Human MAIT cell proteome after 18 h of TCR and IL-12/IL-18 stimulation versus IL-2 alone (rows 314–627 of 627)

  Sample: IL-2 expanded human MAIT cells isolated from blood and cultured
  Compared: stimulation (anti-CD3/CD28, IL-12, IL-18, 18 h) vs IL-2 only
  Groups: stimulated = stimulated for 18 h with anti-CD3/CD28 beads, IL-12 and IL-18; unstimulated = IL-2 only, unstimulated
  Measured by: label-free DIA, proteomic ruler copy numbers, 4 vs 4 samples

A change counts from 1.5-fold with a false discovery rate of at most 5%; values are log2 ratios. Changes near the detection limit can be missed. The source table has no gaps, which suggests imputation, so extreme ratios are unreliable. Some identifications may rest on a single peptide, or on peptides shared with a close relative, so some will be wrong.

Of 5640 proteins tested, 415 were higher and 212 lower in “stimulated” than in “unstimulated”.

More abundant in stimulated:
RRS1 (Ribosome biogenesis regulatory protein homolog): +1.0, 4/4 agree; ZNHIT2 (Zinc finger HIT domain-containing protein 2): +1.0, 4/4 agree; BICD2 (Protein bicaudal D homolog 2): +1.0, 4/4 agree; FBXO30 (F-box only protein 30): +1.0, 4/4 agree; RPL36A (Large ribosomal subunit protein eL42): +1.0, 4/4 agree; RRP12 (RRP12-like protein): +1.0, 4/4 agree; MKLN1 (Muskelin): +1.0, 4/4 agree; NOP14 (Nucleolar protein 14): +0.9, 4/4 agree; CRYBG1 (Beta/gamma crystallin domain-containing protein 1): +0.9, 4/4 agree.
ABCF2 (ATP-binding cassette sub-family F member 2): +0.9, 4/4 agree; TRMT1 (tRNA (guanine(26)-N(2))-dimethyltransferase): +0.9, 4/4 agree; GNL3 (Guanine nucleotide-binding protein-like 3): +0.9, 4/4 agree; SPAG1 (Sperm-associated antigen 1): +0.9, 4/4 agree; AHR (Aryl hydrocarbon receptor): +0.9, 4/4 agree; TNFAIP3 (Tumor necrosis factor alpha-induced protein 3): +0.9, 4/4 agree; JUN (Transcription factor Jun): +0.9, 4/4 agree; DDX56 (Probable ATP-dependent RNA helicase DDX56): +0.9, 4/4 agree; ZPR1 (Zinc finger protein ZPR1): +0.9, 4/4 agree.
LTV1 (Protein LTV1 homolog): +0.9, 4/4 agree; DHX33 (ATP-dependent RNA helicase DHX33): +0.9, 4/4 agree; PABPC4 (Polyadenylate-binding protein 4): +0.9, 4/4 agree; NACA (Nascent polypeptide-associated complex subunit alpha, muscle-specific form): +0.9, 4/4 agree; UTP3 (Something about silencing protein 10): +0.9, 4/4 agree; NOL11 (Nucleolar protein 11): +0.9, 4/4 agree; PINX1 (PIN2/TERF1-interacting telomerase inhibitor 1): +0.9, 4/4 agree; CAPRIN1 (Caprin-1): +0.9, 4/4 agree; ASPHD2 (Aspartate beta-hydroxylase domain-containing protein 2): +0.9, 4/4 agree.
ESRRA (Steroid hormone receptor ERR1): +0.9, 4/4 agree; NOL10 (Nucleolar protein 10): +0.9, 4/4 agree; NGDN (Neuroguidin): +0.9, 4/4 agree; KIAA1671 (Uncharacterized protein KIAA1671): +0.9, 4/4 agree; PABPC1 (Polyadenylate-binding protein 1): +0.9, 4/4 agree; ARMC6 (Armadillo repeat-containing protein 6): +0.9, 4/4 agree; RPS27 (Small ribosomal subunit protein eS27): +0.9, 4/4 agree; BCL2L1 (Bcl-2-like protein 1): +0.9, 4/4 agree; KIF3B (Kinesin-like protein KIF3B): +0.9, 4/4 agree.
DNAJA1 (DnaJ homolog subfamily A member 1): +0.9, 4/4 agree; RPL7L1 (Ribosomal protein uL30-like): +0.9, 4/4 agree; TMF1 (TATA element modulatory factor): +0.9, 4/4 agree; BOP1 (Ribosome biogenesis protein BOP1): +0.9, 4/4 agree; UTP25 (U3 small nucleolar RNA-associated protein 25 homolog): +0.9, 4/4 agree; OGFOD1 (Prolyl 3-hydroxylase OGFOD1): +0.9, 4/4 agree; GEMIN6 (Gem-associated protein 6): +0.9, 4/4 agree; ZNRD2 (Protein ZNRD2): +0.9, 4/4 agree; EEF1B2 (Elongation factor 1-beta): +0.9, 4/4 agree.
IKBIP (Inhibitor of nuclear factor kappa-B kinase-interacting protein): +0.9, 4/4 agree; EBNA1BP2 (Probable rRNA-processing protein EBP2): +0.9, 4/4 agree; RBM19 (Probable RNA-binding protein 19): +0.9, 4/4 agree; RRP9 (U3 small nucleolar RNA-interacting protein 2): +0.9, 4/4 agree; GNL3L (Guanine nucleotide-binding protein-like 3-like protein): +0.9, 4/4 agree; SRM (Spermidine synthase): +0.9, 4/4 agree; PTCD1 (Pentatricopeptide repeat-containing protein 1, mitochondrial): +0.9, 4/4 agree; WDR36 (WD repeat-containing protein 36): +0.9, 4/4 agree; BAZ1A (Bromodomain adjacent to zinc finger domain protein 1A): +0.8, 4/4 agree.
TTC4 (Tetratricopeptide repeat protein 4): +0.8, 4/4 agree; LLPH (Protein LLP homolog): +0.8, 4/4 agree; DCAF13 (DDB1- and CUL4-associated factor 13): +0.8, 4/4 agree; UTP15 (U3 small nucleolar RNA-associated protein 15 homolog): +0.8, 4/4 agree; MAT2A (S-adenosylmethionine synthase isoform type-2): +0.8, 4/4 agree; ZNF281 (Zinc finger protein 281): +0.8, 4/4 agree; DCUN1D5 (DCN1-like protein 5): +0.8, 4/4 agree; FKBP4 (Peptidyl-prolyl cis-trans isomerase FKBP4): +0.8, 4/4 agree; HK2 (Hexokinase-2): +0.8, 4/4 agree.
GTPBP4 (GTP-binding protein 4): +0.8, 4/4 agree; ATAD5 (ATPase family AAA domain-containing protein 5): +0.8, 4/4 agree; PFDN2 (Prefoldin subunit 2): +0.8, 4/4 agree; ST7 (Suppressor of tumorigenicity 7 protein): +0.8, 4/4 agree; UTP18 (U3 small nucleolar RNA-associated protein 18 homolog): +0.8, 4/4 agree; SERBP1 (SERPINE1 mRNA-binding protein 1): +0.8, 4/4 agree; DDX10 (Probable ATP-dependent RNA helicase DDX10): +0.8, 4/4 agree; CHCHD2 (Coiled-coil-helix-coiled-coil-helix domain-containing protein 2): +0.8, 4/4 agree; NIP7 (60S ribosome subunit biogenesis protein NIP7 homolog): +0.8, 4/4 agree.
EED (Polycomb protein EED): +0.8, 4/4 agree; NIFK (MKI67 FHA domain-interacting nucleolar phosphoprotein): +0.8, 4/4 agree; YTHDF2 (YTH domain-containing family protein 2): +0.8, 4/4 agree; CRTAM (Cytotoxic and regulatory T-cell molecule): +0.8, 4/4 agree; TAX1BP1 (Tax1-binding protein 1): +0.8, 4/4 agree; IPO4 (Importin-4): +0.8, 4/4 agree; BHLHE40 (Class E basic helix-loop-helix protein 40): +0.8, 4/4 agree; PUM3 (Pumilio homolog 3): +0.8, 4/4 agree; SMN1 (Survival motor neuron protein): +0.8, 4/4 agree.
POLR1F (DNA-directed RNA polymerase I subunit RPA43): +0.8, 4/4 agree; UTP6 (U3 small nucleolar RNA-associated protein 6 homolog): +0.8, 4/4 agree; PSMB6 (Proteasome subunit beta type-6): +0.8, 4/4 agree; RRP1 (Ribosomal RNA processing protein 1 homolog A): +0.8, 4/4 agree; HSPH1 (Heat shock protein 105 kDa): +0.8, 4/4 agree; IMP4 (U3 small nucleolar ribonucleoprotein protein IMP4): +0.8, 4/4 agree; DDX47 (Probable ATP-dependent RNA helicase DDX47): +0.8, 4/4 agree; CLNS1A (Methylosome subunit pICln): +0.8, 4/4 agree; AAMP (Angio-associated migratory cell protein): +0.8, 4/4 agree.
HSPBP1 (Hsp70-binding protein 1): +0.8, 4/4 agree; CERS6 (Ceramide synthase 6): +0.8, 4/4 agree; CYP51A1 (Lanosterol 14-alpha demethylase): +0.8, 4/4 agree; RRP36 (Ribosomal RNA processing protein 36 homolog): +0.8, 4/4 agree; NMD3 (60S ribosomal export protein NMD3): +0.8, 4/4 agree; DOHH (Deoxyhypusine hydroxylase): +0.8, 4/4 agree; INO80B (INO80 complex subunit B): +0.8, 4/4 agree; AUP1 (Lipid droplet-regulating VLDL assembly factor AUP1): +0.8, 4/4 agree; POLR1G (DNA-directed RNA polymerase I subunit RPA34): +0.8, 4/4 agree.
ERLIN1 (Erlin-1): +0.8, 4/4 agree; MPHOSPH10 (U3 small nucleolar ribonucleoprotein protein MPP10): +0.8, 4/4 agree; ANKRD52 (Serine/threonine-protein phosphatase 6 regulatory ankyrin repeat subunit C): +0.8, 4/4 agree; ABHD5 (1-acylglycerol-3-phosphate O-acyltransferase ABHD5): +0.8, 4/4 agree; STAU1 (Double-stranded RNA-binding protein Staufen homolog 1): +0.8, 4/4 agree; KIDINS220 (Kinase D-interacting substrate of 220 kDa): +0.8, 4/4 agree; NOM1 (Nucleolar MIF4G domain-containing protein 1): +0.8, 4/4 agree; OAT (Ornithine aminotransferase, mitochondrial): +0.8, 4/4 agree; PTP4A1 (Protein tyrosine phosphatase type IVA 1): +0.7, 3/3 agree.
G3BP1 (Ras GTPase-activating protein-binding protein 1): +0.7, 4/4 agree; LARP1 (La-related protein 1): +0.7, 4/4 agree; UTP14A (U3 small nucleolar RNA-associated protein 14 homolog A): +0.7, 4/4 agree; RAB30 (Ras-related protein Rab-30): +0.7, 4/4 agree; RPL26 (Large ribosomal subunit protein uL24): +0.7, 4/4 agree; FOXP3 (Forkhead box protein P3): +0.7, 4/4 agree; PRMT1 (Protein arginine N-methyltransferase 1): +0.7, 4/4 agree; TBL3 (Transducin beta-like protein 3): +0.7, 4/4 agree; TXLNA (Alpha-taxilin): +0.7, 4/4 agree.
USP36 (Ubiquitin carboxyl-terminal hydrolase 36): +0.7, 4/4 agree; GOPC (Golgi-associated PDZ and coiled-coil motif-containing protein): +0.7, 4/4 agree; POLR1D (DNA-directed RNA polymerases I and III subunit RPAC2): +0.7, 4/4 agree; TYMS (Thymidylate synthase): +0.7, 4/4 agree; RPF2 (Ribosome production factor 2 homolog): +0.7, 4/4 agree; QSOX2 (Sulfhydryl oxidase 2): +0.7, 4/4 agree; CMSS1 (Protein CMSS1): +0.7, 4/4 agree; METTL1 (tRNA (guanine-N(7)-)-methyltransferase): +0.7, 4/4 agree; CCDC59 (Thyroid transcription factor 1-associated protein 26): +0.7, 4/4 agree.
BMS1 (Ribosome biogenesis protein BMS1 homolog): +0.7, 4/4 agree; SPRYD7 (SPRY domain-containing protein 7): +0.7, 4/4 agree; POLR1C (DNA-directed RNA polymerases I and III subunit RPAC1): +0.7, 4/4 agree; KTI12 (Protein KTI12 homolog): +0.7, 4/4 agree; RPP25L (Ribonuclease P protein subunit p25-like protein): +0.7, 4/4 agree; NOL6 (Nucleolar protein 6): +0.7, 4/4 agree; G3BP2 (Ras GTPase-activating protein-binding protein 2): +0.7, 4/4 agree; GRWD1 (Glutamate-rich WD repeat-containing protein 1): +0.7, 4/4 agree; FASTKD2 (FAST kinase domain-containing protein 2, mitochondrial): +0.7, 4/4 agree.
ASNS (Asparagine synthetase [glutamine-hydrolyzing]): +0.7, 4/4 agree; CCDC124 (Coiled-coil domain-containing protein 124): +0.7, 4/4 agree; ZNF330 (Zinc finger protein 330): +0.7, 4/4 agree; RIOX2 (Ribosomal oxygenase 2): +0.7, 4/4 agree; PIP5K1A (Phosphatidylinositol 4-phosphate 5-kinase type-1 alpha): +0.7, 4/4 agree; TSR1 (Pre-rRNA-processing protein TSR1 homolog): +0.7, 4/4 agree; CSDE1 (Cold shock domain-containing protein E1): +0.7, 4/4 agree; POLR1A (DNA-directed RNA polymerase I subunit RPA1): +0.7, 4/4 agree; METTL2B (tRNA N(3)-cytidine methyltransferase METTL2B): +0.7, 4/4 agree.
DNTTIP2 (Deoxynucleotidyltransferase terminal-interacting protein 2): +0.7, 4/4 agree; POLR1B (DNA-directed RNA polymerase I subunit RPA2): +0.7, 4/4 agree; PES1 (Pescadillo homolog): +0.7, 4/4 agree; RPP14 (Ribonuclease P protein subunit p14): +0.7, 4/4 agree; WDR46 (WD repeat-containing protein 46): +0.7, 4/4 agree; RPS6 (Small ribosomal subunit protein eS6): +0.7, 4/4 agree; EIF4A1 (Eukaryotic initiation factor 4A-I): +0.7, 4/4 agree; BRIX1 (Ribosome biogenesis protein BRX1 homolog): +0.7, 4/4 agree; RPL29 (Large ribosomal subunit protein eL29): +0.7, 4/4 agree.
NME2 (Nucleoside diphosphate kinase B): +0.7, 4/4 agree; TIFA (TRAF-interacting protein with FHA domain-containing protein A): +0.7, 4/4 agree; GNAQ (Guanine nucleotide-binding protein G(q) subunit alpha): +0.7, 4/4 agree; KMT2C (Histone-lysine N-methyltransferase 2C): +0.7, 4/4 agree; PFDN5 (Prefoldin subunit 5): +0.7, 4/4 agree; DPH1 (2-(3-amino-3-carboxypropyl)histidine synthase subunit 1): +0.7, 4/4 agree; RPS28 (Small ribosomal subunit protein eS28): +0.7, 4/4 agree; RPS19 (Small ribosomal subunit protein eS19): +0.7, 4/4 agree; DPH5 (Diphthine methyl ester synthase): +0.7, 4/4 agree.
EIF2A (Eukaryotic translation initiation factor 2A): +0.7, 4/4 agree; NOC4L (Nucleolar complex protein 4 homolog): +0.7, 4/4 agree; TSPYL1 (Testis-specific Y-encoded-like protein 1): +0.7, 4/4 agree; RRP7A (Ribosomal RNA-processing protein 7 homolog A): +0.7, 4/4 agree; WDR77 (Methylosome protein WDR77): +0.7, 4/4 agree; EEF1A1 (Elongation factor 1-alpha 1): +0.7, 4/4 agree; SECISBP2L (Selenocysteine insertion sequence-binding protein 2-like): +0.7, 4/4 agree; DDX5 (Probable ATP-dependent RNA helicase DDX5): +0.7, 4/4 agree; SLC7A5 (Large neutral amino acids transporter small subunit 1): +0.7, 4/4 agree.
MYBBP1A (Myb-binding protein 1A): +0.7, 4/4 agree; PYCR1 (Pyrroline-5-carboxylate reductase 1, mitochondrial): +0.7, 4/4 agree; YEATS4 (YEATS domain-containing protein 4): +0.7, 4/4 agree; RPS29 (Small ribosomal subunit protein uS14): +0.7, 4/4 agree; LRPAP1 (Alpha-2-macroglobulin receptor-associated protein): +0.7, 4/4 agree; ENDOD1 (Endonuclease domain-containing 1 protein): +0.7, 4/4 agree; EIF4B (Eukaryotic translation initiation factor 4B): +0.7, 4/4 agree; UTP20 (Small subunit processome component 20 homolog): +0.7, 4/4 agree; RPS19BP1 (Active regulator of SIRT1): +0.7, 4/4 agree.
RPS21 (Small ribosomal subunit protein eS21): +0.6, 4/4 agree; PAPOLG (Poly(A) polymerase gamma): +0.6, 4/4 agree; WDR73 (Integrator complex assembly factor WDR73): +0.6, 4/4 agree; RYBP (RING1 and YY1-binding protein): +0.6, 4/4 agree; EIF3J (Eukaryotic translation initiation factor 3 subunit J): +0.6, 4/4 agree; RPS15 (Small ribosomal subunit protein uS19): +0.6, 4/4 agree; DIMT1 (Dimethyladenosine transferase): +0.6, 4/4 agree; POLR1E (DNA-directed RNA polymerase I subunit RPA49): +0.6, 4/4 agree; RPS25 (Small ribosomal subunit protein eS25): +0.6, 4/4 agree.
PDCL3 (Phosducin-like protein 3): +0.6, 4/4 agree; PSMB7 (Proteasome subunit beta type-7): +0.6, 4/4 agree; TRMT61A (tRNA (adenine(58)-N(1))-methyltransferase catalytic subunit TRMT61A): +0.6, 4/4 agree; OTUD7B (OTU domain-containing protein 7B): +0.6, 4/4 agree; TIMM13 (Mitochondrial import inner membrane translocase subunit Tim13): +0.6, 4/4 agree; EEF1G (Elongation factor 1-gamma): +0.6, 4/4 agree; SLC25A32 (Solute carrier family 25 member 32): +0.6, 4/4 agree; USP12 (Ubiquitin carboxyl-terminal hydrolase 12): +0.6, 4/4 agree; SLC3A2 (Amino acid transporter heavy chain SLC3A2): +0.6, 4/4 agree.
CTPS1 (CTP synthase 1): +0.6, 4/4 agree; FABP5 (Fatty acid-binding protein 5): +0.6, 4/4 agree; NEDD9 (Enhancer of filamentation 1): +0.6, 4/4 agree; EIF4G1 (Eukaryotic translation initiation factor 4 gamma 1): +0.6, 4/4 agree; NOL7 (U3 small nucleolar RNA-associated protein NOL7): +0.6, 4/4 agree; RPLP1 (Large ribosomal subunit protein P1): +0.6, 4/4 agree; GRPEL1 (GrpE protein homolog 1, mitochondrial): +0.6, 4/4 agree; NUDC (Nuclear migration protein nudC): +0.6, 4/4 agree; RSL1D1 (Ribosomal L1 domain-containing protein 1): +0.6, 4/4 agree.
SQLE (Squalene monooxygenase): +0.6, 4/4 agree; TRMT10C (tRNA methyltransferase 10 homolog C): +0.6, 4/4 agree; SLAMF7 (SLAM family member 7): +0.6, 4/4 agree; MSRA (Mitochondrial peptide methionine sulfoxide reductase): +0.6, 4/4 agree; ZEB1 (Zinc finger E-box-binding homeobox 1): +0.6, 4/4 agree; URB2 (Unhealthy ribosome biogenesis protein 2 homolog): +0.6, 4/4 agree; DOT1L (Histone-lysine N-methyltransferase, H3 lysine-79 specific): +0.6, 3/3 agree; PNPLA2 (Patatin-like phospholipase domain-containing protein 2): +0.6, 4/4 agree; REXO4 (RNA exonuclease 4): +0.6, 4/4 agree.
RPL39 (Large ribosomal subunit protein eL39): +0.6, 4/4 agree; TOP1 (DNA topoisomerase 1): +0.6, 4/4 agree; UTP11 (Probable U3 small nucleolar RNA-associated protein 11): +0.6, 4/4 agree; SLC29A1 (Equilibrative nucleoside transporter 1): +0.6, 4/4 agree; SYAP1 (Synapse-associated protein 1): +0.6, 4/4 agree; SLC27A2 (Long-chain fatty acid transport protein 2): +0.6, 4/4 agree; NUDT15 (Nucleotide triphosphate diphosphatase NUDT15): +0.6, 4/4 agree; CHEK1 (Serine/threonine-protein kinase Chk1): +0.6, 4/4 agree; ETF1 (Eukaryotic peptide chain release factor subunit 1): +0.6, 4/4 agree.
TELO2 (Telomere length regulation protein TEL2 homolog): +0.6, 4/4 agree; CNBP (CCHC-type zinc finger nucleic acid binding protein): +0.6, 4/4 agree; NAA25 (N-alpha-acetyltransferase 25, NatB auxiliary subunit): +0.6, 4/4 agree; TRMT6 (tRNA (adenine(58)-N(1))-methyltransferase non-catalytic subunit TRM6): +0.6, 4/4 agree; TMEM87A (Transmembrane protein 87A): +0.6, 4/4 agree; TENT4B (Terminal nucleotidyltransferase 4B): +0.6, 4/4 agree; RPP30 (Ribonuclease P protein subunit p30): +0.6, 4/4 agree; FDFT1 (Squalene synthase): +0.6, 4/4 agree; DNAJB12 (DnaJ homolog subfamily B member 12): +0.6, 4/4 agree.
TNFRSF18 (Tumor necrosis factor receptor superfamily member 18): +0.6, 4/4 agree; CASC3 (Protein CASC3): +0.6, 4/4 agree; URB1 (Nucleolar pre-ribosomal-associated protein 1): +0.6, 4/4 agree; EEF2 (Elongation factor 2): +0.6, 4/4 agree; PPA1 (Inorganic pyrophosphatase): +0.6, 4/4 agree; FAU (Ubiquitin-like FUBI-ribosomal protein eS30 fusion protein): +0.6, 4/4 agree; EIF1AX (Eukaryotic translation initiation factor 1A, X-chromosomal): +0.6, 4/4 agree; IVNS1ABP (Influenza virus NS1A-binding protein): +0.6, 4/4 agree; ZCCHC3 (Zinc finger CCHC domain-containing protein 3): +0.6, 4/4 agree.
TRMT112 (Multifunctional methyltransferase subunit TRM112-like protein): +0.6, 4/4 agree; RPLP2 (Large ribosomal subunit protein P2): +0.6, 4/4 agree; DCTPP1 (dCTP pyrophosphatase 1): +0.6, 4/4 agree; FAM98A (Protein FAM98A): +0.6, 4/4 agree; AIFM2 (Ferroptosis suppressor protein 1): +0.6, 4/4 agree; RPS14 (Small ribosomal subunit protein uS11): +0.6, 4/4 agree; PRMT5 (Protein arginine N-methyltransferase 5): +0.6, 4/4 agree; SRPRA (Signal recognition particle receptor subunit alpha): +0.6, 4/4 agree; RPIA (Ribose-5-phosphate isomerase): +0.6, 4/4 agree.
DDHD1 (Phospholipase DDHD1): +0.6, 4/4 agree; RPL13 (Large ribosomal subunit protein eL13): +0.6, 4/4 agree; RPL36 (Large ribosomal subunit protein eL36): +0.6, 4/4 agree; LYAR (Cell growth-regulating nucleolar protein): +0.6, 4/4 agree; CLEC2D (C-type lectin domain family 2 member D): +0.6, 4/4 agree; TIMM23 (Mitochondrial import inner membrane translocase subunit Tim23): +0.6, 4/4 agree.

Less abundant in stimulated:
SYTL2 (Synaptotagmin-like protein 2): -0.7, 4/4 agree; NCAM1 (Neural cell adhesion molecule 1): -0.7, 4/4 agree; RNASET2 (Ribonuclease T2): -0.7, 4/4 agree; STK38L (Serine/threonine-protein kinase 38-like): -0.7, 4/4 agree; BAD (Bcl2-associated agonist of cell death): -0.7, 4/4 agree; JADE2 (E3 ubiquitin-protein ligase Jade-2): -0.7, 4/4 agree; SPTAN1 (Spectrin alpha chain, non-erythrocytic 1): -0.7, 4/4 agree; OTUB2 (Ubiquitin thioesterase OTUB2): -0.7, 4/4 agree; MAN2B2 (Epididymis-specific alpha-mannosidase): -0.7, 4/4 agree; GALNS (N-acetylgalactosamine-6-sulfatase): -0.7, 4/4 agree; TACC3 (Transforming acidic coiled-coil-containing protein 3): -0.7, 4/4 agree; CD244 (Natural killer cell receptor 2B4): -0.7, 4/4 agree; GIMAP7 (GTPase IMAP family member 7): -0.7, 4/4 agree; LIPA (Lysosomal acid lipase/cholesteryl ester hydrolase): -0.7, 4/4 agree; N4BP1 (NEDD4-binding protein 1): -0.7, 4/4 agree; PLEKHO2 (Pleckstrin homology domain-containing family O member 2): -0.7, 4/4 agree; RIN3 (Ras and Rab interactor 3): -0.7, 4/4 agree; FLCN (Folliculin): -0.7, 4/4 agree; CASP6 (Caspase-6): -0.6, 4/4 agree; LAX1 (Lymphocyte transmembrane adapter 1): -0.6, 4/4 agree; EFHD2 (EF-hand domain-containing protein D2): -0.6, 4/4 agree; ADAM10 (Disintegrin and metalloproteinase domain-containing protein 10): -0.6, 4/4 agree; EVI2B (Protein EVI2B): -0.6, 4/4 agree; CTSC (Dipeptidyl peptidase 1): -0.6, 4/4 agree; SNAP29 (Synaptosomal-associated protein 29): -0.6, 4/4 agree.
WIPF1 (WAS/WASL-interacting protein family member 1): -0.6, 4/4 agree; DPP7 (Dipeptidyl peptidase 2): -0.6, 4/4 agree; NAGA (Alpha-N-acetylgalactosaminidase): -0.6, 4/4 agree; PHYKPL (5-phosphohydroxy-L-lysine phospho-lyase): -0.6, 4/4 agree; GALC (Galactocerebrosidase): -0.6, 4/4 agree; GM2A (Ganglioside GM2 activator): -0.6, 4/4 agree; SH3BGRL3 (SH3 domain-binding glutamic acid-rich-like protein 3): -0.6, 4/4 agree; STAT4 (Signal transducer and activator of transcription 4): -0.6, 4/4 agree; MCL1 (Induced myeloid leukemia cell differentiation protein Mcl-1): -0.6, 4/4 agree; GGT1 (Glutathione hydrolase 1 proenzyme): -0.6, 4/4 agree; NHLRC3 (NHL repeat-containing protein 3): -0.6, 4/4 agree; BIN2 (Bridging integrator 2): -0.6, 4/4 agree; GGA2 (ADP-ribosylation factor-binding protein GGA2): -0.6, 4/4 agree; GPX4 (Phospholipid hydroperoxide glutathione peroxidase GPX4): -0.6, 4/4 agree; VAMP8 (Vesicle-associated membrane protein 8): -0.6, 4/4 agree; PLBD2 (Putative phospholipase B-like 2): -0.6, 4/4 agree; NQO1 (NAD(P)H dehydrogenase [quinone] 1): -0.6, 4/4 agree; NDE1 (Nuclear distribution protein nudE homolog 1): -0.6, 4/4 agree; CASP9 (Caspase-9): -0.6, 4/4 agree; ABCB1 (ATP-dependent translocase ABCB1): -0.6, 4/4 agree; CRIP1 (Cysteine-rich protein 1): -0.6, 4/4 agree; PTPN22 (Tyrosine-protein phosphatase non-receptor type 22): -0.6, 4/4 agree; OCC1 (Overexpressed in colon carcinoma 1 protein): -0.6, 4/4 agree; PITPNC1 (Cytoplasmic phosphatidylinositol transfer protein 1): -0.6, 4/4 agree; RALGAPA2 (Ral GTPase-activating protein subunit alpha-2): -0.6, 4/4 agree.
AKAP13 (A-kinase anchor protein 13): -0.6, 4/4 agree; CKAP2 (Cytoskeleton-associated protein 2): -0.6, 4/4 agree; FLI1 (Friend leukemia integration 1 transcription factor): -0.6, 4/4 agree; FAM107B (Protein FAM107B): -0.6, 4/4 agree; AGA (N(4)-(beta-N-acetylglucosaminyl)-L-asparaginase): -0.6, 4/4 agree; DDAH2 (Putative hydrolase DDAH2): -0.6, 4/4 agree.